Bud site selection protein 8 (BUD8), Saccharomyces cerevisiae

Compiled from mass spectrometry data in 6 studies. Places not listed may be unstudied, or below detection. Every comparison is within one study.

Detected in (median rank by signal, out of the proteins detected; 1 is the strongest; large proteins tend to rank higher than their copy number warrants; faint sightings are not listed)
cultured cells	#2400 of 3900 (2 studies, 2100 to 2600)

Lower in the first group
chromatin fraction of alpha-factor G1-arrested Saccharomyces cerevisiae cells; Zeocin vs untreated, in wild-type cells: 1.4-fold (n=3)

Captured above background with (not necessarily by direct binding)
anti-GFP pull-downs from Saccharomyces cerevisiae cells expressing GFP or GFP-Sgt1; GFP-Sgt1 pull-down vs GFP alone, after heat shock at 42 °C for 30 min: 2.4-fold (n=4)

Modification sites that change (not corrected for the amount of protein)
S147 phosphorylation (P41698): Saccharomyces cerevisiae wild-type cells grown in synthetic dextrose complete medium; nitrogen starvation vs exponential growth, wild type: 2.1-fold higher (n=6)
S183 phosphorylation (P41698): Saccharomyces cerevisiae wild-type cells grown in synthetic dextrose complete medium; nitrogen starvation vs exponential growth, wild type: 2.8-fold higher (n=6)
S253 phosphorylation (P41698): Saccharomyces cerevisiae wild-type cells grown in synthetic dextrose complete medium; nitrogen starvation vs exponential growth, wild type: 1.6-fold higher (n=6)
T132 phosphorylation (P41698): Saccharomyces cerevisiae cells grown in synthetic dextrose complete medium; rim15 deletion vs wild type, both treated with rapamycin for 1 h: 2.4-fold lower (n=3)
T132 phosphorylation (P41698): Saccharomyces cerevisiae wild-type cells grown in synthetic dextrose complete medium; nitrogen starvation vs exponential growth, wild type: 1.5-fold higher (n=6)
T388 phosphorylation (P41698): Saccharomyces cerevisiae wild-type cells grown in synthetic dextrose complete medium; nitrogen starvation vs exponential growth, wild type: 2.4-fold lower (n=6)